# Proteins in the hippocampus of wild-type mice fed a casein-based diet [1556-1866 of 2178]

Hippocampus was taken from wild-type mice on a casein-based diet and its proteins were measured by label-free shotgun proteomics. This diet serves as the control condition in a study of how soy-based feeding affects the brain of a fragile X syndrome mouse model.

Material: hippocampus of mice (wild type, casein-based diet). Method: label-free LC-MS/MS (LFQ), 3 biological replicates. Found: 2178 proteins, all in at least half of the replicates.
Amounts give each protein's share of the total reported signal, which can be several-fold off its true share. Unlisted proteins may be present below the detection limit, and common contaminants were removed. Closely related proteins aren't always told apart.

Eif3d: 29 ppm; Elmo2: 29 ppm; Prxl2a: 29 ppm; Adgrl1: 29 ppm; Gprc5b: 29 ppm; Hcn1: 29 ppm; Vat1: 28 ppm; Faah: 28 ppm; Ewsr1: 28 ppm; Sec13: 28 ppm; Tars1: 28 ppm; Gsk3a: 28 ppm; Gmpr: 28 ppm, seen in 2 of 3; Tpm4: 28 ppm; Rpn2: 28 ppm; Ddost: 28 ppm; Tsr2: 28 ppm; Acadm: 28 ppm; C1qb: 28 ppm; Acyp2: 28 ppm; Strn: 28 ppm; Snrpf: 28 ppm; Safb: 28 ppm; Unc13a: 28 ppm; Grk2: 28 ppm; Coro7: 28 ppm; Ptgds: 28 ppm, seen in 2 of 3; Txndc17: 27 ppm; Cyb5r1: 27 ppm.
Rbm14: 27 ppm; Gart: 27 ppm; Pcyox1: 27 ppm; Tmx2: 27 ppm; Coasy: 27 ppm, seen in 2 of 3; Chtop: 27 ppm; Akr1b7: 27 ppm; Nampt: 27 ppm; Upf1: 27 ppm; Clpp: 27 ppm; Kars1: 27 ppm; Gabrg2: 27 ppm; Fdps: 27 ppm; Eif3a: 27 ppm; Fam177a1: 26 ppm; Capza1: 26 ppm; Lrrc47: 26 ppm; Chmp1a: 26 ppm; Hpcal1: 26 ppm; Blvra: 26 ppm; Hip1r: 26 ppm; Praf2: 26 ppm; Pllp: 26 ppm; Pfdn1: 26 ppm; Banf1: 26 ppm, seen in 2 of 3; Nudt21: 26 ppm; Psph: 26 ppm; Cyfip1: 26 ppm; Bcap31: 26 ppm.
Mtx1: 26 ppm; Dgkz: 26 ppm; Hars1: 26 ppm; Pkia: 26 ppm; Rab12: 25 ppm; Nova1: 25 ppm; Fsd1: 25 ppm; Eif3l: 25 ppm; Actr10: 25 ppm; Cdc42bpb: 25 ppm; Tnks1bp1: 25 ppm; Grin2a: 25 ppm; Vta1: 25 ppm; Ephx2: 25 ppm; Pcyt2: 25 ppm; Cacng3: 25 ppm; Pepd: 25 ppm; Calu: 25 ppm; Itsn1: 25 ppm; Sult4a1: 25 ppm; Atp6v0c: 25 ppm; Kras: 25 ppm, seen in 2 of 3; Nit2: 24 ppm; Mecr: 24 ppm; Ergic1: 24 ppm; Rnf14: 24 ppm; Uba5: 24 ppm; Lypla1: 24 ppm; Shisa7: 24 ppm.
Cnpy2: 24 ppm; Fam98b: 24 ppm; Ube2k: 24 ppm; Arcn1: 24 ppm; Txn2: 24 ppm; Ide: 24 ppm; Rapgef4: 24 ppm; Snx2: 24 ppm; Mtor: 24 ppm; Fahd1: 24 ppm; Snrnp70: 24 ppm; Vps51: 24 ppm; Armc1: 24 ppm; Dlgap4: 24 ppm; Rars1: 24 ppm; Wasf3: 24 ppm; Tiprl: 24 ppm; Aspa: 24 ppm; Acaa1a: 24 ppm; Psmd9: 23 ppm; Tnpo2: 23 ppm; Eipr1: 23 ppm; Lrpap1: 23 ppm; Crtc1: 23 ppm; Ckap4: 23 ppm; Adprh: 23 ppm; Them4: 23 ppm; Vti1b: 23 ppm; Hint3: 23 ppm.
Mark2: 23 ppm; Scg2: 23 ppm; Epn2: 23 ppm; Cnr1: 23 ppm, seen in 2 of 3; Dynlt3: 23 ppm; Scrn3: 23 ppm; Exoc8: 23 ppm; Ahcyl2: 23 ppm; Snrpc: 23 ppm; Srm: 23 ppm; Snrpa: 23 ppm; Psme1: 23 ppm; Llgl1: 23 ppm; Gabarapl2: 23 ppm; Marcksl1: 23 ppm, seen in 2 of 3; Nit1: 23 ppm; Zc2hc1a: 23 ppm; Anxa11: 23 ppm; Synj2bp: 23 ppm; Serpinb1a: 23 ppm; Grcc10: 23 ppm; Hook3: 23 ppm; Skt: 23 ppm; Gpc1: 23 ppm; Nedd4l: 22 ppm; Sort1: 22 ppm; Rab4b: 22 ppm; Strn3: 22 ppm; Stoml2: 22 ppm.
Rpl38: 22 ppm; Kcnma1: 22 ppm; Eif4e: 22 ppm; Kctd16: 22 ppm; Slc27a4: 22 ppm; Tpp1: 22 ppm; Ptpra: 22 ppm; Pitpnm2: 22 ppm; Fau: 22 ppm; Atg3: 22 ppm; Ccar2: 22 ppm; Dgkg: 22 ppm; M6pr: 22 ppm; Kpna1: 22 ppm, seen in 2 of 3; Ap3s1: 22 ppm; Pfdn5: 22 ppm; Asah1: 22 ppm; Snta1: 22 ppm; Lactb: 22 ppm; Mbnl2: 22 ppm; Ufc1: 22 ppm; Cdipt: 22 ppm, seen in 2 of 3; Gorasp2: 22 ppm; Thnsl1: 22 ppm; Cyp46a1: 22 ppm; Tjp1: 22 ppm; Mccc1: 22 ppm; Hapln4: 22 ppm; Acadsb: 22 ppm.
Rbx1: 22 ppm; Ptk2: 21 ppm; Pck2: 21 ppm; Aldh3a2: 21 ppm; Arf4: 21 ppm, seen in 2 of 3; Arpp21: 21 ppm, seen in 2 of 3; Map7d1: 21 ppm; Clstn1: 21 ppm; Rab8a: 21 ppm; Mars1: 21 ppm; Rab3gap1: 21 ppm; Ppp1r1b: 21 ppm; Snrpg: 21 ppm, seen in 2 of 3; Prepl: 21 ppm; Manf: 21 ppm; Sf1: 21 ppm; Dctn5: 21 ppm; Camk2n1: 21 ppm; Tmpo: 21 ppm; Stk39: 21 ppm; Ethe1: 21 ppm; Gpx1: 21 ppm; Sh3gl3: 21 ppm; Sparcl1: 21 ppm; Prxl2b: 21 ppm; Enoph1: 21 ppm; Atxn10: 21 ppm; Ctnnd1: 21 ppm; Ilf3: 21 ppm.
Gucy1b1: 21 ppm; Acp1: 21 ppm, seen in 2 of 3; Zfr: 20 ppm; Rbfox1/Rbfox2: 20 ppm; Vps26a: 20 ppm; Eif3b: 20 ppm; Snx5: 20 ppm; Nfu1: 20 ppm; Bag6: 20 ppm; Rras2: 20 ppm; Prrt3: 20 ppm; Cops6: 20 ppm; Eif5: 20 ppm; Uba3: 20 ppm; Copb1: 20 ppm; Psmd12: 20 ppm, seen in 2 of 3; Ubap2l: 20 ppm; Adgrl3: 20 ppm; Anxa2: 20 ppm; Camkk1: 20 ppm; Prkcd: 20 ppm; Crkl: 20 ppm; Prmt1: 20 ppm, seen in 2 of 3; Rimbp2: 20 ppm; Rbm39: 20 ppm; Ddah2: 20 ppm; Lamb2: 20 ppm; Jam3: 20 ppm; Usp7: 20 ppm.
FAM120A: 20 ppm; Slk: 20 ppm; Fhl2: 20 ppm; Ruvbl1: 20 ppm; Ubl4a: 20 ppm; Sorbs1: 20 ppm; Myadm: 20 ppm, seen in 2 of 3; Mtfp1: 20 ppm; Gstm7: 20 ppm; Myo1d: 20 ppm; Akr1b8: 20 ppm, seen in 2 of 3; Prmt5: 19 ppm; Clybl: 19 ppm; Slc7a8: 19 ppm; Pdap1: 19 ppm, seen in 2 of 3; Lars1: 19 ppm; Slc9a1: 19 ppm; Afdn: 19 ppm; Tmem11: 19 ppm; Sae1: 19 ppm; Numbl: 19 ppm, seen in 2 of 3; Sik3: 19 ppm; Shisa6: 19 ppm, seen in 2 of 3; Cacnb4: 19 ppm; Mtmr1: 19 ppm; Nfs1: 19 ppm; Capn5: 19 ppm; Ca4: 19 ppm; Kcnd2: 19 ppm.
Clvs1: 19 ppm; Slc25a1: 19 ppm; Syt3: 19 ppm; Exoc4: 18 ppm; Mpp1: 18 ppm; Pithd1: 18 ppm; Vgf: 18 ppm; Cars1: 18 ppm; Exoc1: 18 ppm; Nudt2: 18 ppm; Acadvl: 18 ppm; Actn2: 18 ppm, seen in 2 of 3; Ccdc136: 18 ppm; Tsg101: 18 ppm; Plcl2: 18 ppm; Gabbr1: 18 ppm; Trp53i11: 18 ppm; Cpne5: 18 ppm; Snx6: 18 ppm; Pmm1: 18 ppm; Dcun1d1: 18 ppm; Gss: 18 ppm; Nln: 18 ppm; Armc10: 18 ppm; Wfs1: 18 ppm, seen in 2 of 3; Exoc3: 18 ppm; Ak2: 18 ppm; Cacna1e: 18 ppm; Ccny: 18 ppm.
Fermt2: 17 ppm; U2af1/U2af1l4: 17 ppm, seen in 2 of 3; Tagln2: 17 ppm; Hmgcl: 17 ppm; Rdh14: 17 ppm; Pdk2: 17 ppm, seen in 2 of 3; Hsdl1: 17 ppm; Sf3b3: 17 ppm; Vat1l: 17 ppm; Snx4: 17 ppm; Arl6ip1: 17 ppm, seen in 2 of 3; Abracl: 17 ppm, seen in 2 of 3; Gdpd1: 17 ppm; Rab3gap2: 17 ppm; Tom1: 17 ppm; Tmem263: 17 ppm, seen in 2 of 3; Entpd2: 17 ppm; Macrod1: 17 ppm; Dock4: 17 ppm, seen in 2 of 3; Iars1: 17 ppm; Camkk2: 17 ppm.